## Beta-1,3-galactosyl-O-glycosyl-glycoprotein beta-1,6-N-acetylglucosaminyltransferase 3 (GCNT3), Homo sapiens [O95395]

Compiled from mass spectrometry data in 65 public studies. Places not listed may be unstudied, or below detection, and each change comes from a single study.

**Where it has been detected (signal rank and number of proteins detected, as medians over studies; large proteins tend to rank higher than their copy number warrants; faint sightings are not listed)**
pancreatic stroma [rank 700 of 5300 (1 study)]
tear fluid [rank 730 of 2400 (5 studies, 350 to 1100)]
sputum [rank 810 of 1900 (2 studies, 800 to 820)]
intestinal organoid monolayers (Homo sapiens with microbial community) [rank 1800 of 6300 (1 study)]
HT-29 cells [rank 2000 of 8000 (4 studies, 550 to 4100)]
ocular surface [rank 1000 of 1600 (1 study)]
intestinal epithelial cell monolayers [rank 1900 of 5500 (1 study)]
AsPC-1 cells [rank 2200 of 6700 (1 study)]
exocrine pancreas parenchyma [rank 2300 of 5900 (1 study)]
A549-hACE2 cells (Homo sapiens with Severe acute respiratory syndrome coronavirus 2) [rank 2500 of 6700 (1 study)]
A549-hACE2 cells [rank 2600 of 6700 (1 study)]
pancreatic tumor epithelium [rank 1800 of 3200 (1 study)]
colon [rank 2300 of 4800 (3 studies, 2300 to 4200)]
bile duct [rank 2500 of 4600 (1 study)]
colon organoids [rank 3200 of 7400 (1 study)]
KM12SM cells [rank 3000 of 6700 (1 study)]
colon mucosa [rank 2400 of 4200 (1 study)]
HCCLM3 cells [rank 3100 of 5800 (1 study)]
KM12C cells [rank 3400 of 6800 (1 study)]
A549 cells (Homo sapiens with Severe acute respiratory syndrome coronavirus 2) [rank 2900 of 4500 (1 study)]
MIA PaCa-2 cells [rank 3400 of 6100 (1 study)]
KM12 cells [rank 3000 of 4300 (1 study)]
LS180 cells [rank 5100 of 11000 (1 study)]
colorectal cancer organoids [rank 3900 of 6400 (1 study)]
1321N1 cells [rank 5100 of 11000 (1 study)]
colorectal tumor [rank 4900 of 10000 (1 study)]
A549 cells [rank 4100 of 6900 (10 studies, middle half 3600 to 4500)]
A549 cells (Homo sapiens with Simian adenovirus Y25 with Severe acute respiratory syndrome coronavirus 2) [rank 4100 of 6400 (1 study)]
jejunal enterocytes [rank 4300 of 6200 (1 study)]
Huh7 cells (Homo sapiens with MERS coronavirus) [rank 4600 of 6900 (1 study)]
pancreatic tumor [rank 5000 of 8200 (2 studies, 4400 to 5700)]
Huh7 cells [rank 5100 of 7400 (1 study)]
TT cells [rank 5600 of 8100 (1 study)]
SK-MEL-28 cells [rank 6600 of 11000 (1 study)]

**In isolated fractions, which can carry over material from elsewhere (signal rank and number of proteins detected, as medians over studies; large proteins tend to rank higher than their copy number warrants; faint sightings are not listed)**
HT-29 cells, culture medium [rank 130 of 2200 (1 study)]
LoVo cells, culture medium [rank 130 of 2100 (1 study)]
AsPC-1 cells, culture medium [rank 120 of 1300 (1 study)]
COLO 205 cells, culture medium [rank 170 of 2200 (1 study)]
LoVo cells, extracellular vesicles [rank 170 of 2000 (1 study)]
HT-29 cells, extracellular vesicles [rank 200 of 2300 (1 study)]
COLO 205 cells, extracellular vesicles [rank 210 of 2100 (1 study)]
nasal epithelial cells, mucus [rank 390 of 4000 (1 study)]
HCC4006 cells, culture medium [rank 220 of 850 (1 study)]
bronchial epithelial cells, mucus [rank 600 of 4000 (1 study)]
MHCC97L cells, extracellular vesicles [rank 380 of 1500 (1 study)]
KM12L4a cells, culture medium [rank 550 of 2700 (1 study)]
colorectal cancer organoids, culture medium [rank 950 of 3700 (1 study)]
A549 cells, early endosomes (Homo sapiens with Influenza A virus) [rank 2100 of 7400 (1 study)]

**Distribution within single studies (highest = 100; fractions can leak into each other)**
HT-29 cells 100, induced pluripotent stem cells 6, RKO cells 6
AsPC-1 cells 100, MIA PaCa-2 cells 38
NCI-H1437 cells culture medium 100, NCI-H1975 cells culture medium 5, NCI-H23 cells culture medium 4

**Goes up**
human A549 lung carcinoma cells; cisplatin vs dimethylformamide vehicle: 1.6x (n=5)
extracellular vesicles isolated from human amniotic fluid; term vs second trimester gestation: 16x (n=6)
differentiated epithelial cells of human colon organoids grown in vitro vs stem cells of human colon organoids grown in vitro; differentiated cells vs stem cells: 2.8x (n=3)
microdissected parenchymal regions of pancreas from pancreatic ductal adenocarcinoma patients; neoplastic parenchyma vs histologically healthy acinar parenchyma: 2.7x (n=9)
human HT-1080 fibrosarcoma cells; elesclomol with CuCl2 vs vehicle (DMSO): 2.7x (n=3)
human HT-1080 fibrosarcoma cells; RSL3 vs vehicle (DMSO): 7.5x (n=3)
human HT-29 colorectal adenocarcinoma cells; 50 µM mitragynine (24 h) vs DMSO vehicle: 1.6x (n=5)
human Huh7 hepatoma cells; 10 mM FAC vs untreated: 2.1x (n=4)
human Huh7 hepatoma cells; 1 mM FAC with copper vs untreated: 1.5x (n=4)
human Huh7 hepatoma cells; 10 mM FAC with copper vs untreated: 2.1x (n=4)
human enteroid-derived intestinal epithelial cell monolayers vs human 3D intestinal enteroids; 2D monolayer vs 3D enteroid, both in organoid growth medium: 11x (n=3)
human jejunal enteroids derived from adult stem cells; basal-out suspension culture vs Matrigel culture, both in differentiation medium for 6 days: 48x (n=4)
human jejunal enteroids derived from adult stem cells; apical-out suspension culture vs Matrigel culture, both in differentiation medium for 6 days: 30x (n=4)
human SW1222 colorectal cancer cells; hypoxia vs normoxia, both at pH 7.4: 3.4x (n=3)

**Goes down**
extracellular vesicles isolated from the interstitium of human colon tissue; colon tumour vs non-tumour mucosa: 3.5x (n=10)
human HCCLM3 hepatocellular carcinoma cells; TGFB1 (10 ng/mL, 48 h) vs untreated: quantified only in untreated (n=3)
early-stage non-small cell lung cancer tumours; squamous cell carcinoma vs adenocarcinoma: 1.5x (n=32)
human NCI-H1944 lung adenocarcinoma cells; IFN-γ (48 h) vs no IFN-γ, both with negative control siRNA: 1.6x (n=3)
human NCI-H1944 lung adenocarcinoma cells; IFN-γ (48 h) vs no IFN-γ, both with PTP4A1 siRNA: 1.4x (n=3)

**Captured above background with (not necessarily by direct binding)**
anti-HA pull-downs from human A549 cells expressing HA-tagged viral proteins; HA-SARS-CoV-2 ORF3 pull-down vs control pull-down: quantified only in SARS2 ORF3 (n=4)
anti-HA pull-downs from human A549 cells expressing HA-tagged viral proteins; HA-SARS-CoV-2 ORF8 pull-down vs control pull-down: quantified only in SARS2 ORF8 (n=4)
anti-HA pull-downs from human A549 cells expressing HA-tagged viral proteins; HA-SARS-CoV ORF8 pull-down vs control pull-down: quantified only in SARS ORF8 (n=4)
anti-HA pull-downs from human A549 cells expressing HA-tagged viral proteins; HA-SARS-CoV-2 NSP6 pull-down vs control pull-down: quantified only in SARS2 NSP6 (n=4)
neutravidin pull-downs of clicked probe-labeled proteins from human epithelial cancer cells; x-alk-IAA probe with UV vs DMSO vehicle: 6.1x (n=4)
neutravidin pull-downs of clicked probe-labeled proteins from human epithelial cancer cells; x-alk-IAA probe with UV vs without UV: 3.7x (n=4)

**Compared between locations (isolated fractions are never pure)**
Homo sapiens A549 cells; late vs early endosomes, infected without amphotericin B: 1.9x lower (n=3)
Homo sapiens; HT-29 cells vs iPSCs: 18x higher (n=3)